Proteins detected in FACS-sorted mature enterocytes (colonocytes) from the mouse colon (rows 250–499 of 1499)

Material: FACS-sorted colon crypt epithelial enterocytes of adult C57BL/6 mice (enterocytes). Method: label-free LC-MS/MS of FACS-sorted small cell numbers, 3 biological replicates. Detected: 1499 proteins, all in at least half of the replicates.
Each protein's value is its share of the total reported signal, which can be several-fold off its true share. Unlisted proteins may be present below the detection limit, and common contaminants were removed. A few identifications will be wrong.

| rank | gene name | protein | abundance (%) | found in |
| --- | --- | --- | --- | --- |
| 250 | Ak2 | Adenylate kinase 2, mitochondrial | 0.056 | 3/3 |
| 251 | Lima1 | LIM domain and actin-binding protein 1 | 0.056 | 3/3 |
| 252 | Echs1 | Enoyl-CoA hydratase, mitochondrial | 0.055 | 3/3 |
| 253 | Pcbp1 | Poly(rC)-binding protein 1 | 0.055 | 3/3 |
| 254 | Hnrnpl | Heterogeneous nuclear ribonucleoprotein L | 0.055 | 3/3 |
| 255 | Ctnnb1 | Catenin beta-1 | 0.055 | 3/3 |
| 256 | Aifm1 | Apoptosis-inducing factor 1, mitochondrial | 0.055 | 3/3 |
| 257 | Ugdh | UDP-glucose 6-dehydrogenase | 0.054 | 3/3 |
| 258 | Canx | Calnexin | 0.054 | 3/3 |
| 259 | Acadvl | Very long-chain specific acyl-CoA dehydrogenase, mitochondrial | 0.053 | 3/3 |
| 260 | Dbi | Acyl-CoA-binding protein | 0.053 | 3/3 |
| 261 | Cyb5b | Cytochrome b5 type B | 0.052 | 3/3 |
| 262 | Rpl15 | Large ribosomal subunit protein eL15 | 0.052 | 3/3 |
| 263 | Copa | Coatomer subunit alpha | 0.052 | 3/3 |
| 264 | Pabpc1 | Polyadenylate-binding protein 1 | 0.052 | 3/3 |
| 265 | Rps9 | Small ribosomal subunit protein uS4 | 0.052 | 3/3 |
| 266 | Nono | Non-POU domain-containing octamer-binding protein | 0.052 | 3/3 |
| 267 | Got2 | Aspartate aminotransferase, mitochondrial | 0.051 | 3/3 |
| 268 | Aldh1l1 | Cytosolic 10-formyltetrahydrofolate dehydrogenase | 0.051 | 3/3 |
| 269 | Muc2 | Mucin-2 | 0.051 | 3/3 |
| 270 | Eci1 | Enoyl-CoA delta isomerase 1, mitochondrial | 0.051 | 3/3 |
| 271 | Rpn2 | Dolichyl-diphosphooligosaccharide--protein glycosyltransferase subunit 2 | 0.051 | 3/3 |
| 272 | Hnrnpm | Heterogeneous nuclear ribonucleoprotein M | 0.051 | 3/3 |
| 273 | Vcl | Vinculin | 0.05 | 3/3 |
| 274 | Rpl27 | Large ribosomal subunit protein eL27 | 0.05 | 3/3 |
| 275 | Ppa1 | Inorganic pyrophosphatase | 0.05 | 3/3 |
| 276 | Rpl3 | Large ribosomal subunit protein uL3 | 0.05 | 3/3 |
| 277 | Gpi | Glucose-6-phosphate isomerase | 0.049 | 3/3 |
| 278 | Arhgdia | Rho GDP-dissociation inhibitor 1 | 0.049 | 3/3 |
| 279 | Arcn1 | Coatomer subunit delta | 0.049 | 3/3 |
| 280 | Rab11b/Rab11a | Ras-related protein Rab-11B | 0.049 | 3/3 |
| 281 | Rpl14 | Large ribosomal subunit protein eL14 | 0.049 | 3/3 |
| 282 | Mecr | Enoyl-[acyl-carrier-protein] reductase, mitochondrial | 0.048 | 3/3 |
| 283 | Mthfd1 | C-1-tetrahydrofolate synthase, cytoplasmic | 0.048 | 3/3 |
| 284 | ADSV_MOUSE | Adseverin | 0.048 | 3/3 |
| 285 | Rps11 | Small ribosomal subunit protein uS17 | 0.048 | 3/3 |
| 286 | Ywhah | 14-3-3 protein eta | 0.048 | 3/3 |
| 287 | Rpl11 | Large ribosomal subunit protein uL5 | 0.048 | 3/3 |
| 288 | Bsg | Basigin | 0.047 | 3/3 |
| 289 | Ak3 | GTP:AMP phosphotransferase AK3, mitochondrial | 0.047 | 3/3 |
| 290 | Atp5mf | ATP synthase F(0) complex subunit f, mitochondrial | 0.047 | 3/3 |
| 291 | Jup | Junction plakoglobin | 0.047 | 3/3 |
| 292 | Hyou1 | Hypoxia up-regulated protein 1 | 0.047 | 3/3 |
| 293 | Actn1 | Alpha-actinin-1 | 0.047 | 3/3 |
| 294 | Rps18 | Small ribosomal subunit protein uS13 | 0.046 | 3/3 |
| 295 | Arf3/Arf1/Arf2 | ADP-ribosylation factor 3 | 0.046 | 3/3 |
| 296 | Lad1 | Ladinin-1 | 0.046 | 3/3 |
| 297 | Ctnnd1 | Catenin delta-1 | 0.046 | 3/3 |
| 298 | Dhx9 | ATP-dependent RNA helicase A | 0.045 | 3/3 |
| 299 | Lrrc59 | Leucine-rich repeat-containing protein 59 | 0.045 | 3/3 |
| 300 | Gsto1 | Glutathione S-transferase omega-1 | 0.045 | 3/3 |
| 301 | Trap1 | Heat shock protein 75 kDa, mitochondrial | 0.044 | 3/3 |
| 302 | Slc12a2 | Solute carrier family 12 member 2 | 0.044 | 3/3 |
| 303 | Tmed10 | Transmembrane emp24 domain-containing protein 10 | 0.044 | 3/3 |
| 304 | Rpl10a | Large ribosomal subunit protein uL1 | 0.044 | 3/3 |
| 305 | Mptx1 | Mucosal pentraxin | 0.043 | 3/3 |
| 306 | Cct8 | T-complex protein 1 subunit theta | 0.043 | 3/3 |
| 307 | Ybx1 | Y-box-binding protein 1 | 0.043 | 3/3 |
| 308 | Ppp1r1b | Protein phosphatase 1 regulatory subunit 1B | 0.043 | 3/3 |
| 309 | Tspan8 | Tetraspanin-8 | 0.042 | 3/3 |
| 310 | Nme1 | Nucleoside diphosphate kinase A | 0.042 | 3/3 |
| 311 | Kpnb1 | Importin subunit beta-1 | 0.042 | 3/3 |
| 312 | Txndc5 | Thioredoxin domain-containing protein 5 | 0.042 | 3/3 |
| 313 | Psma1 | Proteasome subunit alpha type-1 | 0.042 | 3/3 |
| 314 | Rplp0 | Large ribosomal subunit protein uL10 | 0.041 | 3/3 |
| 315 | Rps16 | Small ribosomal subunit protein uS9 | 0.041 | 3/3 |
| 316 | Snd1 | Staphylococcal nuclease domain-containing protein 1 | 0.041 | 3/3 |
| 317 | Rpl12 | Large ribosomal subunit protein uL11 | 0.041 | 3/3 |
| 318 | Prdx3 | Thioredoxin-dependent peroxide reductase, mitochondrial | 0.041 | 3/3 |
| 319 | Cap1 | Adenylyl cyclase-associated protein 1 | 0.041 | 3/3 |
| 320 | Misp | Mitotic interactor and substrate of PLK1 | 0.041 | 3/3 |
| 321 | Rbmxl1/Rbmx | RNA binding motif protein, X-linked-like-1 | 0.04 | 3/3 |
| 322 | Mrpl12 | Large ribosomal subunit protein bL12m | 0.04 | 3/3 |
| 323 | Chchd3 | MICOS complex subunit Mic19 | 0.04 | 3/3 |
| 324 | Cyb5a | Cytochrome b5 | 0.04 | 3/3 |
| 325 | Cycs | Cytochrome c, somatic | 0.04 | 3/3 |
| 326 | Akr1a1 | Aldo-keto reductase family 1 member A1 | 0.04 | 3/3 |
| 327 | Me2 | NAD-dependent malic enzyme, mitochondrial | 0.04 | 3/3 |
| 328 | Fbl | rRNA 2'-O-methyltransferase fibrillarin | 0.04 | 3/3 |
| 329 | Hexb | Beta-hexosaminidase subunit beta | 0.04 | 3/3 |
| 330 | Lasp1 | LIM and SH3 domain protein 1 | 0.039 | 3/3 |
| 331 | Tubb5 | Tubulin beta-5 chain | 0.039 | 3/3 |
| 332 | Pgam1 | Phosphoglycerate mutase 1 | 0.039 | 3/3 |
| 333 | Prkcsh | Glucosidase 2 subunit beta | 0.039 | 3/3 |
| 334 | Prdx5 | Peroxiredoxin-5, mitochondrial | 0.038 | 3/3 |
| 335 | Hk1 | Hexokinase-1 | 0.038 | 3/3 |
| 336 | Ddx39b | Spliceosome RNA helicase Ddx39b | 0.038 | 3/3 |
| 337 | Atic | Bifunctional purine biosynthesis protein ATIC | 0.038 | 3/3 |
| 338 | Ndufa9 | NADH dehydrogenase [ubiquinone] 1 alpha subcomplex subunit 9, mitochondrial | 0.038 | 3/3 |
| 339 | Chdh | Choline dehydrogenase, mitochondrial | 0.038 | 3/3 |
| 340 | Ndufs3 | NADH dehydrogenase [ubiquinone] iron-sulfur protein 3, mitochondrial | 0.038 | 3/3 |
| 341 | Dlat | Dihydrolipoyllysine-residue acetyltransferase component of pyruvate dehydrogenase complex, mitochondrial | 0.038 | 3/3 |
| 342 | Dpysl2 | Dihydropyrimidinase-related protein 2 | 0.037 | 3/3 |
| 343 | Ppp2r1a | Serine/threonine-protein phosphatase 2A 65 kDa regulatory subunit A alpha isoform | 0.037 | 3/3 |
| 344 | Ddx3x/D1Pas1 | ATP-dependent RNA helicase DDX3X | 0.037 | 3/3 |
| 345 | Prdx4 | Peroxiredoxin-4 | 0.037 | 3/3 |
| 346 | Myo1a | Unconventional myosin-Ia | 0.037 | 3/3 |
| 347 | Srsf3 | Serine/arginine-rich splicing factor 3 | 0.037 | 3/3 |
| 348 | Vars1 | Valine--tRNA ligase | 0.037 | 3/3 |
| 349 | Cox7a2 | Cytochrome c oxidase subunit 7A2, mitochondrial | 0.036 | 3/3 |
| 350 | Alyref/Alyref2 | THO complex subunit 4 | 0.036 | 3/3 |
| 351 | Sucla2 | Succinate--CoA ligase [ADP-forming] subunit beta, mitochondrial | 0.036 | 3/3 |
| 352 | Pdhb | Pyruvate dehydrogenase E1 component subunit beta, mitochondrial | 0.036 | 3/3 |
| 353 | Ndufa8 | NADH dehydrogenase [ubiquinone] 1 alpha subcomplex subunit 8 | 0.036 | 3/3 |
| 354 | Cct5 | T-complex protein 1 subunit epsilon | 0.036 | 3/3 |
| 355 | Lmnb2 | Lamin-B2 | 0.036 | 3/3 |
| 356 | Gne | Bifunctional UDP-N-acetylglucosamine 2-epimerase/N-acetylmannosamine kinase | 0.036 | 3/3 |
| 357 | Cct4 | T-complex protein 1 subunit delta | 0.035 | 3/3 |
| 358 | Trim28 | Transcription intermediary factor 1-beta | 0.035 | 3/3 |
| 359 | Rpl31 | Large ribosomal subunit protein eL31 | 0.035 | 3/3 |
| 360 | Dstn | Destrin | 0.035 | 3/3 |
| 361 | Hmgb2 | High mobility group protein B2 | 0.035 | 3/3 |
| 362 | Cpt2 | Carnitine O-palmitoyltransferase 2, mitochondrial | 0.034 | 3/3 |
| 363 | Rpl26 | Large ribosomal subunit protein uL24 | 0.034 | 3/3 |
| 364 | Ndufa4 | Cytochrome c oxidase subunit NDUFA4 | 0.034 | 3/3 |
| 365 | Set | Protein SET | 0.034 | 3/3 |
| 366 | Pycard | Apoptosis-associated speck-like protein containing a CARD | 0.034 | 3/3 |
| 367 | Pdha1 | Pyruvate dehydrogenase E1 component subunit alpha, somatic form, mitochondrial | 0.034 | 3/3 |
| 368 | Srsf1 | Serine/arginine-rich splicing factor 1 | 0.034 | 3/3 |
| 369 | Hdlbp | Vigilin | 0.034 | 3/3 |
| 370 | Dlst | Dihydrolipoyllysine-residue succinyltransferase component of 2-oxoglutarate dehydrogenase complex, mitochondrial | 0.034 | 3/3 |
| 371 | Mapk3 | Mitogen-activated protein kinase 3 | 0.034 | 3/3 |
| 372 | Decr1 | 2,4-dienoyl-CoA reductase [(3E)-enoyl-CoA-producing], mitochondrial | 0.033 | 3/3 |
| 373 | Srsf7 | Serine/arginine-rich splicing factor 7 | 0.032 | 3/3 |
| 374 | Cct6a | T-complex protein 1 subunit zeta | 0.032 | 3/3 |
| 375 | Uqcr10 | Cytochrome b-c1 complex subunit 9 | 0.032 | 3/3 |
| 376 | Pygb | Glycogen phosphorylase, brain form | 0.032 | 3/3 |
| 377 | Hsd17b10 | 3-hydroxyacyl-CoA dehydrogenase type-2 | 0.032 | 3/3 |
| 378 | Oxct1 | Succinyl-CoA:3-ketoacid coenzyme A transferase 1, mitochondrial | 0.031 | 3/3 |
| 379 | Tcp1 | T-complex protein 1 subunit alpha | 0.031 | 3/3 |
| 380 | Vapa | Vesicle-associated membrane protein-associated protein A | 0.031 | 3/3 |
| 381 | Khsrp | Far upstream element-binding protein 2 | 0.031 | 3/3 |
| 382 | Ndufa7 | NADH dehydrogenase [ubiquinone] 1 alpha subcomplex subunit 7 | 0.031 | 3/3 |
| 383 | Cldn3 | Claudin-3 | 0.031 | 3/3 |
| 384 | Pigr | Polymeric immunoglobulin receptor | 0.031 | 3/3 |
| 385 | Hspa4 | Heat shock 70 kDa protein 4 | 0.031 | 3/3 |
| 386 | Kars1 | Lysine--tRNA ligase | 0.031 | 3/3 |
| 387 | Cmas | N-acylneuraminate cytidylyltransferase | 0.031 | 3/3 |
| 388 | Rab14 | Ras-related protein Rab-14 | 0.03 | 3/3 |
| 389 | Cyb5r3 | NADH-cytochrome b5 reductase 3 | 0.03 | 3/3 |
| 390 | NLTP_MOUSE | Non-specific lipid-transfer protein | 0.03 | 3/3 |
| 391 | Bcap31 | B-cell receptor-associated protein 31 | 0.03 | 3/3 |
| 392 | Vdac3 | Non-selective voltage-gated ion channel VDAC3 | 0.03 | 3/3 |
| 393 | Hint1 | Adenosine 5'-monophosphoramidase HINT1 | 0.03 | 3/3 |
| 394 | Hnrnph1 | Heterogeneous nuclear ribonucleoprotein H | 0.029 | 3/3 |
| 395 | Hnrnpd | Heterogeneous nuclear ribonucleoprotein D0 | 0.029 | 3/3 |
| 396 | Rab6a/Rab6b | Ras-related protein Rab-6A | 0.029 | 3/3 |
| 397 | Tmsb10 | Thymosin beta-10 | 0.029 | 3/3 |
| 398 | Tardbp | TAR DNA-binding protein 43 | 0.029 | 3/3 |
| 399 | CES1D_MOUSE | Carboxylesterase 1D | 0.029 | 3/3 |
| 400 | Atp5if1 | ATPase inhibitor, mitochondrial | 0.029 | 3/3 |
| 401 | Muc13 | Mucin-13 | 0.029 | 3/3 |
| 402 | Ndufb10 | NADH dehydrogenase [ubiquinone] 1 beta subcomplex subunit 10 | 0.028 | 3/3 |
| 403 | Eif5a/Eif5a2 | Eukaryotic translation initiation factor 5A-1 | 0.028 | 3/3 |
| 404 | Gale | UDP-glucose 4-epimerase | 0.028 | 3/3 |
| 405 | Reg4 | Regenerating islet-derived protein 4 | 0.028 | 3/3 |
| 406 | Erh | Enhancer of rudimentary homolog | 0.028 | 3/3 |
| 407 | Rpl17 | Large ribosomal subunit protein uL22 | 0.028 | 3/3 |
| 408 | Akr1c13 | Aldo-keto reductase family 1 member C13 | 0.028 | 3/3 |
| 409 | Rpl28 | Large ribosomal subunit protein eL28 | 0.028 | 3/3 |
| 410 | Uqcrq | Cytochrome b-c1 complex subunit 8 | 0.028 | 3/3 |
| 411 | Ivd | Isovaleryl-CoA dehydrogenase, mitochondrial | 0.027 | 3/3 |
| 412 | Lap3 | Cytosol aminopeptidase | 0.027 | 3/3 |
| 413 | Chgb | Secretogranin-1 | 0.027 | 3/3 |
| 414 | Ywhaq | 14-3-3 protein theta | 0.027 | 3/3 |
| 415 | Hsd11b2 | 11-beta-hydroxysteroid dehydrogenase type 2 | 0.027 | 3/3 |
| 416 | Rbm3 | RNA-binding protein 3 | 0.027 | 3/3 |
| 417 | Fkbp4 | Peptidyl-prolyl cis-trans isomerase FKBP4 | 0.027 | 3/3 |
| 418 | Eprs1 | Bifunctional glutamate/proline--tRNA ligase | 0.027 | 3/3 |
| 419 | Rps26 | Small ribosomal subunit protein eS26 | 0.027 | 3/3 |
| 420 | Myl12b | Myosin regulatory light chain 12B | 0.026 | 3/3 |
| 421 | Psma6 | Proteasome subunit alpha type-6 | 0.026 | 3/3 |
| 422 | Copb1 | Coatomer subunit beta | 0.026 | 3/3 |
| 423 | Pdcd6ip | Programmed cell death 6-interacting protein | 0.026 | 3/3 |
| 424 | Copg1 | Coatomer subunit gamma-1 | 0.026 | 3/3 |
| 425 | Uggt1 | UDP-glucose:glycoprotein glucosyltransferase 1 | 0.026 | 3/3 |
| 426 | Rpl9 | Large ribosomal subunit protein uL6 | 0.026 | 3/3 |
| 427 | Myo1d | Unconventional myosin-Id | 0.026 | 3/3 |
| 428 | Rps28 | Small ribosomal subunit protein eS28 | 0.026 | 3/3 |
| 429 | Tpr | Nucleoprotein TPR | 0.025 | 3/3 |
| 430 | Plgrkt | Plasminogen receptor (KT) | 0.025 | 3/3 |
| 431 | Tra2b | Transformer-2 protein homolog beta | 0.025 | 3/3 |
| 432 | Rpl34 | Large ribosomal subunit protein eL34 | 0.025 | 3/3 |
| 433 | Acaa1a/Acaa1b | 3-ketoacyl-CoA thiolase A, peroxisomal | 0.025 | 3/3 |
| 434 | Bdh1 | D-beta-hydroxybutyrate dehydrogenase, mitochondrial | 0.025 | 3/3 |
| 435 | Sf3b3 | Splicing factor 3B subunit 3 | 0.025 | 3/3 |
| 436 | Cdc42 | Cell division control protein 42 homolog | 0.025 | 3/3 |
| 437 | Pcca | Propionyl-CoA carboxylase alpha chain, mitochondrial | 0.025 | 3/3 |
| 438 | Ndufa10 | NADH dehydrogenase [ubiquinone] 1 alpha subcomplex subunit 10, mitochondrial | 0.025 | 3/3 |
| 439 | Copb2 | Coatomer subunit beta' | 0.025 | 3/3 |
| 440 | Anxa3 | Annexin A3 | 0.025 | 3/3 |
| 441 | Ociad2 | OCIA domain-containing protein 2 | 0.025 | 3/3 |
| 442 | Rpl35 | Large ribosomal subunit protein uL29 | 0.024 | 3/3 |
| 443 | Sri | Sorcin | 0.024 | 3/3 |
| 444 | S100a10 | Protein S100-A10 | 0.024 | 3/3 |
| 445 | Rps25 | Small ribosomal subunit protein eS25 | 0.024 | 3/3 |
| 446 | Hnrnpa0 | Heterogeneous nuclear ribonucleoprotein A0 | 0.024 | 3/3 |
| 447 | Ndufb4 | NADH dehydrogenase [ubiquinone] 1 beta subcomplex subunit 4 | 0.024 | 3/3 |
| 448 | Snrpd1 | Small nuclear ribonucleoprotein Sm D1 | 0.024 | 3/3 |
| 449 | Rab7a | Ras-related protein Rab-7a | 0.024 | 3/3 |
| 450 | Ces2e | Pyrethroid hydrolase Ces2e | 0.024 | 3/3 |
| 451 | Lonp1 | Lon protease homolog, mitochondrial | 0.024 | 3/3 |
| 452 | Pebp1 | Phosphatidylethanolamine-binding protein 1 | 0.024 | 3/3 |
| 453 | Lrpprc | Leucine-rich PPR motif-containing protein, mitochondrial | 0.024 | 3/3 |
| 454 | Ddost | Dolichyl-diphosphooligosaccharide--protein glycosyltransferase 48 kDa subunit | 0.023 | 3/3 |
| 455 | Cdh1 | Cadherin-1 | 0.023 | 3/3 |
| 456 | Akr1b1 | Aldo-keto reductase family 1 member B1 | 0.023 | 3/3 |
| 457 | Arpc4 | Actin-related protein 2/3 complex subunit 4 | 0.023 | 3/3 |
| 458 | CES1F_MOUSE | Carboxylesterase 1F {ECO:0000312 | 0.023 | 3/3 |
| 459 | Gss | Glutathione synthetase | 0.023 | 3/3 |
| 460 | Kif5b | Kinesin-1 heavy chain | 0.023 | 3/3 |
| 461 | Lbr | Delta(14)-sterol reductase LBR | 0.023 | 3/3 |
| 462 | Cbr3 | Carbonyl reductase [NADPH] 3 | 0.023 | 3/3 |
| 463 | Rps10 | Small ribosomal subunit protein eS10 | 0.023 | 3/3 |
| 464 | Pa2g4 | Proliferation-associated protein 2G4 | 0.023 | 3/3 |
| 465 | Ddx21 | Nucleolar RNA helicase 2 | 0.023 | 3/3 |
| 466 | Psma7 | Proteasome subunit alpha type-7 | 0.022 | 3/3 |
| 467 | Rpl22 | Large ribosomal subunit protein eL22 | 0.022 | 3/3 |
| 468 | Ndufs6 | NADH dehydrogenase [ubiquinone] iron-sulfur protein 6, mitochondrial | 0.022 | 3/3 |
| 469 | Stip1 | Stress-induced-phosphoprotein 1 | 0.022 | 3/3 |
| 470 | Ube2n | Ubiquitin-conjugating enzyme E2 N | 0.022 | 3/3 |
| 471 | Sf3a1 | Splicing factor 3A subunit 1 | 0.022 | 3/3 |
| 472 | Serpinb6 | Serpin B6 | 0.022 | 3/3 |
| 473 | Sec61b | Protein transport protein Sec61 subunit beta | 0.022 | 2/3 |
| 474 | Myo6 | Unconventional myosin-VI | 0.022 | 3/3 |
| 475 | Nt5c | 5'(3')-deoxyribonucleotidase, cytosolic type | 0.022 | 3/3 |
| 476 | Clic1 | Chloride intracellular channel protein 1 | 0.022 | 3/3 |
| 477 | Hibch | 3-hydroxyisobutyryl-CoA hydrolase, mitochondrial | 0.021 | 3/3 |
| 478 | Rpl19 | Large ribosomal subunit protein eL19 | 0.021 | 3/3 |
| 479 | Naca | Nascent polypeptide-associated complex subunit alpha | 0.021 | 3/3 |
| 480 | Psmd2 | 26S proteasome non-ATPase regulatory subunit 2 | 0.021 | 3/3 |
| 481 | Ggh | Gamma-glutamyl hydrolase | 0.021 | 3/3 |
| 482 | Srsf6 | Serine/arginine-rich splicing factor 6 | 0.021 | 3/3 |
| 483 | Bpnt1 | 3'(2'),5'-bisphosphate nucleotidase 1 | 0.021 | 3/3 |
| 484 | Cbx3 | Chromobox protein homolog 3 | 0.021 | 3/3 |
| 485 | Dsg2 | Desmoglein-2 | 0.021 | 3/3 |
| 486 | Ugp2 | UTP--glucose-1-phosphate uridylyltransferase | 0.021 | 3/3 |
| 487 | Atp2a2 | Sarcoplasmic/endoplasmic reticulum calcium ATPase 2 | 0.021 | 3/3 |
| 488 | ACOC_MOUSE | Cytoplasmic aconitate hydratase | 0.021 | 3/3 |
| 489 | Psma2 | Proteasome subunit alpha type-2 | 0.021 | 3/3 |
| 490 | Hint2 | Adenosine 5'-monophosphoramidase HINT2 | 0.021 | 3/3 |
| 491 | Syncrip | Heterogeneous nuclear ribonucleoprotein Q | 0.021 | 3/3 |
| 492 | Mtarc2 | Mitochondrial amidoxime reducing component 2 | 0.021 | 3/3 |
| 493 | Matr3 | Matrin-3 | 0.02 | 3/3 |
| 494 | Gpd2 | Glycerol-3-phosphate dehydrogenase, mitochondrial | 0.02 | 3/3 |
| 495 | Rps6ka1 | Ribosomal protein S6 kinase alpha-1 | 0.02 | 3/3 |
| 496 | Wars1 | Tryptophan--tRNA ligase, cytoplasmic | 0.02 | 3/3 |
| 497 | Rab2a/Rab2b | Ras-related protein Rab-2A | 0.02 | 3/3 |
| 498 | Plcb3 | 1-phosphatidylinositol 4,5-bisphosphate phosphodiesterase beta-3 | 0.02 | 3/3 |
| 499 | Arf4 | ADP-ribosylation factor 4 | 0.02 | 2/3 |